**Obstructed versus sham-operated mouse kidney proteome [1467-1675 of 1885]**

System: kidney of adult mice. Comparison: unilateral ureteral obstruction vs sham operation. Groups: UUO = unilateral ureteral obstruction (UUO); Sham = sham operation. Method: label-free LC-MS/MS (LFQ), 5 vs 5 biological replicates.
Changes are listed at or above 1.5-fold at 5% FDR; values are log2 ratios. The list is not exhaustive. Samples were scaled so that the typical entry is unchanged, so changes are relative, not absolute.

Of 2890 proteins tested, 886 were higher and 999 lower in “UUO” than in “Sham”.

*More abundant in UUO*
gene	name	log2_fold_change
Cops5	COP9 signalosome complex subunit 5	+1.0
Wdr1	WD repeat-containing protein 1	+1.0
Capzb	F-actin-capping protein subunit beta	+1.0
Col4a3	Collagen alpha-3(IV) chain	+1.0
Sf3b6	Splicing factor 3B subunit 6	+1.0
Ptbp1	Polypyrimidine tract-binding protein 1	+1.0
Cnbp	CCHC-type zinc finger nucleic acid binding protein	+0.9
Bax	Apoptosis regulator BAX	+0.9
Tsg101	Tumor susceptibility gene 101 protein	+0.9
Usp39	Ubiquitin carboxyl-terminal hydrolase 39	+0.9
Rnase4	Ribonuclease 4	+0.9
Hmgb1	High mobility group protein B1	+0.9
Tpm3-rs7	Tropomyosin 3, related sequence 7	+0.9
Hspg2	Basement membrane-specific heparan sulfate proteoglycan core protein	+0.9
Arpc3	Actin-related protein 2/3 complex subunit 3	+0.9
Actr2	Actin-related protein 2	+0.9
Hnrnpab	Heterogeneous nuclear ribonucleoprotein A/B	+0.9
Itga1	Integrin alpha-1	+0.9
Cse1l	Exportin-2	+0.9
Rsu1	Ras suppressor protein 1	+0.9
Prkacb	cAMP-dependent protein kinase catalytic subunit beta	+0.9
Lgmn	Legumain	+0.9
Hnrnpl	Heterogeneous nuclear ribonucleoprotein L	+0.9
Actr3	Actin-related protein 3	+0.9
Nap1l4	Nucleosome assembly protein 1-like 4	+0.9
Tln1	Talin-1	+0.9
Lars1	Leucine--tRNA ligase, cytoplasmic	+0.9
Ssrp1	FACT complex subunit SSRP1	+0.9
Kdelr1/Kdelr2	ER lumen protein-retaining receptor 1	+0.9
Tardbp	TAR DNA-binding protein 43	+0.9
Lamb2	Laminin subunit beta-2	+0.9
Hnrnpu	Heterogeneous nuclear ribonucleoprotein U	+0.9
Snrpc	U1 small nuclear ribonucleoprotein C	+0.9
Srsf2	Serine/arginine-rich splicing factor 2	+0.9
Rps28	Small ribosomal subunit protein eS28	+0.9
Srsf1	Serine/arginine-rich splicing factor 1	+0.9
Ambp	Protein AMBP	+0.9
Alb	Albumin	+0.9
Sfpq	Splicing factor, proline- and glutamine-rich	+0.9
Lrrc47	Leucine-rich repeat-containing protein 47	+0.9
Cd63	CD63 antigen	+0.9
Macroh2a1	Core histone macro-H2A.1	+0.9
Sf3b5	Splicing factor 3B subunit 5	+0.9
Cd9	CD9 antigen	+0.9
Kif3b	Kinesin-like protein KIF3B	+0.9
Gmds	GDP-mannose 4,6 dehydratase	+0.9
Fbl	rRNA 2'-O-methyltransferase fibrillarin	+0.9
Ilk	Scaffold protein ILK	+0.9
Atp6v0c	V-type proton ATPase 16 kDa proteolipid subunit c	+0.9
Lsm2	U6 snRNA-associated Sm-like protein LSm2	+0.9
M6pr	Cation-dependent mannose-6-phosphate receptor	+0.9
Csnk2a1	Casein kinase II subunit alpha	+0.9
Nptn	Neuroplastin	+0.8
Pkm	Pyruvate kinase PKM	+0.8
Srpra	Signal recognition particle receptor subunit alpha	+0.8
Parva	Alpha-parvin	+0.8
Arglu1	Arginine and glutamate-rich protein 1	+0.8
Hmox2	Heme oxygenase 2	+0.8
Ranbp1	Ran-specific GTPase-activating protein	+0.8
Rpe	Ribulose-phosphate 3-epimerase	+0.8
Spcs2	Signal peptidase complex subunit 2	+0.8
Podxl	Podocalyxin	+0.8
H1-0	Histone H1.0	+0.8
Ctnnbl1	Beta-catenin-like protein 1	+0.8
Snrpb/Snrpn	Small nuclear ribonucleoprotein-associated protein B	+0.8
Tgm2	Protein-glutamine gamma-glutamyltransferase 2	+0.8
Fth1	Ferritin heavy chain	+0.8
Hnrnpk	Heterogeneous nuclear ribonucleoprotein K	+0.8
Gltp	Glycolipid transfer protein	+0.8
Sf3a2	Splicing factor 3A subunit 2	+0.8
Sri	Sorcin	+0.8
Gnai2	Guanine nucleotide-binding protein G(i) subunit alpha-2	+0.8
Ctsb	Cathepsin B	+0.8
Snrpd3	Small nuclear ribonucleoprotein Sm D3	+0.8
Ddx19a	ATP-dependent RNA helicase DDX19A	+0.8
Ipo7	Importin-7	+0.8
Cgn	Cingulin	+0.8
Serbp1	SERPINE1 mRNA-binding protein 1	+0.8
Chmp1b2/Chmp1b1	Charged multivesicular body protein 1B2	+0.8
Lasp1	LIM and SH3 domain protein 1	+0.8
Tmed9	Transmembrane emp24 domain-containing protein 9	+0.8
Ccar1	Cell division cycle and apoptosis regulator protein 1	+0.8
Ctbp2	C-terminal-binding protein 2	+0.8
Usp14	Ubiquitin carboxyl-terminal hydrolase 14	+0.8
Hist1h2ap/Hist1h2ao/Hist1h2an/…	Histone H2A type 1-P	+0.8
Cpn1	Carboxypeptidase N catalytic chain	+0.8
Actn4	Alpha-actinin-4	+0.8
Apoc3	Apolipoprotein C-III	+0.8
Tbcd	Tubulin-specific chaperone D	+0.8
Sephs1	Selenide, water dikinase 1	+0.8
Lamtor3	Ragulator complex protein LAMTOR3	+0.8
Hexb	Beta-hexosaminidase subunit beta	+0.8
Cyp20a1	Cytochrome P450 20A1	+0.8
Ttll12	Tubulin--tyrosine ligase-like protein 12	+0.8
Mtap	S-methyl-5'-thioadenosine phosphorylase	+0.8
Itgb1	Integrin beta-1	+0.8
Gmps	GMP synthase [glutamine-hydrolyzing]	+0.8
Ppid	Peptidyl-prolyl cis-trans isomerase D	+0.8
Cst3	Cystatin-C	+0.8
Sec23ip	SEC23-interacting protein	+0.8
Fkbp1a	Peptidyl-prolyl cis-trans isomerase FKBP1A	+0.7
Fkbp15	FK506-binding protein 15	+0.7
Lman1	Protein ERGIC-53	+0.7
Msn	Moesin	+0.7
Dazap1	DAZ-associated protein 1	+0.7

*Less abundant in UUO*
gene	description	log2_fold_change
Atp6v1e1	V-type proton ATPase subunit E 1	-1.5
Ddt	D-dopachrome decarboxylase	-1.5
Pgm1	Phosphoglucomutase-1	-1.5
Vdac1	Non-selective voltage-gated ion channel VDAC1	-1.5
Mtch2	Mitochondrial carrier homolog 2	-1.5
Tufm	Elongation factor Tu, mitochondrial	-1.5
Tmigd1	Transmembrane and immunoglobulin domain-containing protein 1	-1.5
Clptm1	Putative lipid scramblase CLPTM1	-1.5
Amdhd2	N-acetylglucosamine-6-phosphate deacetylase	-1.5
Lpl	Lipoprotein lipase	-1.5
Cpt1a	Carnitine O-palmitoyltransferase 1, liver isoform	-1.5
Mpc2	Mitochondrial pyruvate carrier 2	-1.5
Naxd	ATP-dependent (S)-NAD(P)H-hydrate dehydratase	-1.5
Dhrs1	Dehydrogenase/reductase SDR family member 1	-1.5
Grpel1	GrpE protein homolog 1, mitochondrial	-1.5
Sod1	Superoxide dismutase [Cu-Zn]	-1.4
Papss1	Bifunctional 3'-phosphoadenosine 5'-phosphosulfate synthase 1	-1.4
Mrps11	Small ribosomal subunit protein uS11m	-1.4
Slc25a12	Electrogenic aspartate/glutamate antiporter SLC25A12, mitochondrial	-1.4
Ptcd3	Small ribosomal subunit protein mS39	-1.4
Snx8	Sorting nexin-8	-1.4
Rufy3	Protein RUFY3	-1.4
Hdhd2	Haloacid dehalogenase-like hydrolase domain-containing protein 2	-1.4
Acaa1a	3-ketoacyl-CoA thiolase A, peroxisomal	-1.4
Ahcyl2	Putative adenosylhomocysteinase 3	-1.4
Emc1	ER membrane protein complex subunit 1	-1.4
Adgrg1	Adhesion G-protein coupled receptor G1	-1.4
Gnpda1	Glucosamine-6-phosphate deaminase 1	-1.4
Tmem205	Transmembrane protein 205	-1.4
Phb1	Prohibitin 1	-1.4
Stxbp2	Syntaxin-binding protein 2	-1.4
Sat2	Thialysine N-epsilon-acetyltransferase	-1.4
Ppif	Peptidyl-prolyl cis-trans isomerase F, mitochondrial	-1.4
Cs	Citrate synthase, mitochondrial	-1.4
Cmtm6	CKLF-like MARVEL transmembrane domain-containing protein 6	-1.4
Mavs	Mitochondrial antiviral-signaling protein	-1.4
Plpbp	Pyridoxal phosphate homeostasis protein	-1.4
Sepsecs	O-phosphoseryl-tRNA(Sec) selenium transferase	-1.3
Trip12	E3 ubiquitin-protein ligase TRIP12	-1.3
Bcat2	Branched-chain-amino-acid aminotransferase, mitochondrial	-1.3
Gstm1	Glutathione S-transferase Mu 1	-1.3
Sqor	Sulfide:quinone oxidoreductase, mitochondrial	-1.3
Susd2	Sushi domain-containing protein 2	-1.3
Ahcy	Adenosylhomocysteinase	-1.3
Nme3	Nucleoside diphosphate kinase 3	-1.3
Ggact	Gamma-glutamylaminecyclotransferase	-1.3
Phyhd1	Phytanoyl-CoA dioxygenase domain-containing protein 1	-1.3
Map7	Ensconsin	-1.3
Uap1	UDP-N-acetylhexosamine pyrophosphorylase	-1.3
Atp5pf	ATP synthase peripheral stalk subunit F6, mitochondrial	-1.3
Gpc4	Glypican-4	-1.3
Mrpl24	Large ribosomal subunit protein uL24m	-1.3
Gstt3	Glutathione S-transferase theta-3	-1.3
Cox7b	Cytochrome c oxidase subunit 7B, mitochondrial	-1.3
Naprt	Nicotinate phosphoribosyltransferase	-1.3
Chchd4	Mitochondrial intermembrane space import and assembly protein 40	-1.3
Tomm22	Mitochondrial import receptor subunit TOM22 homolog	-1.2
Mep1a	Meprin A subunit alpha	-1.2
Ahcyl1	S-adenosylhomocysteine hydrolase-like protein 1	-1.2
Gm2a	Ganglioside GM2 activator	-1.2
Mrpl10	Large ribosomal subunit protein uL10m	-1.2
Agk	Acylglycerol kinase, mitochondrial	-1.2
Dnajc19	Mitochondrial import inner membrane translocase subunit TIM14	-1.2
Rabggta	Geranylgeranyl transferase type-2 subunit alpha	-1.2
Usp10	Ubiquitin carboxyl-terminal hydrolase 10	-1.2
Esd	S-formylglutathione hydrolase	-1.2
Ghitm	Growth hormone-inducible transmembrane protein	-1.2
Chp1	Calcineurin B homologous protein 1	-1.2
Synj2bp	Synaptojanin-2-binding protein	-1.2
Dhrs7b	Dehydrogenase/reductase SDR family member 7B	-1.2
Atad1	Outer mitochondrial transmembrane helix translocase	-1.2
Tmem11	Transmembrane protein 11, mitochondrial	-1.2
Spag9	C-Jun-amino-terminal kinase-interacting protein 4	-1.2
Pgpep1	Pyroglutamyl-peptidase 1	-1.2
Atp6v0d1	V-type proton ATPase subunit d 1	-1.2
Myo6	Unconventional myosin-VI	-1.2
Tomm40	Mitochondrial import receptor subunit TOM40 homolog	-1.2
Aldh2	Aldehyde dehydrogenase, mitochondrial	-1.1
Acot9/Acot10	Acyl-coenzyme A thioesterase 9, mitochondrial	-1.1
Pgk1	Phosphoglycerate kinase 1	-1.1
Fkbp8	Peptidyl-prolyl cis-trans isomerase FKBP8	-1.1
Slc25a1	Tricarboxylate transport protein, mitochondrial	-1.1
Spr	Sepiapterin reductase	-1.1
Mrpl16	Large ribosomal subunit protein uL16m	-1.1
Tmx2	Thioredoxin-related transmembrane protein 2	-1.1
Mrps21	Small ribosomal subunit protein bS21m	-1.1
Mrpl14	Large ribosomal subunit protein uL14m	-1.1
Nipsnap2	Protein NipSnap homolog 2	-1.1
Fam136a	Protein FAM136A	-1.1
Hadhb	Trifunctional enzyme subunit beta, mitochondrial	-1.1
Nceh1	Neutral cholesterol ester hydrolase 1	-1.1
Mlec	Malectin	-1.1
C1qbp	Complement component 1 Q subcomponent-binding protein, mitochondrial	-1.1
Cox7c	Cytochrome c oxidase subunit 7C, mitochondrial	-1.1
Lyz2	Lysozyme C-2	-1.1
Gipc2	PDZ domain-containing protein GIPC2	-1.1
Got1	Aspartate aminotransferase, cytoplasmic	-1.1
Vps35l	VPS35 endosomal protein-sorting factor-like	-1.1
Setd3	Actin-histidine N-methyltransferase	-1.1
Hadha	Trifunctional enzyme subunit alpha, mitochondrial	-1.1
Plaa	Phospholipase A-2-activating protein	-1.1
Uqcc1	Ubiquinol-cytochrome c reductase complex assembly factor 1	-1.1
Tpi1	Triosephosphate isomerase	-1.1
Ugdh	UDP-glucose 6-dehydrogenase	-1.1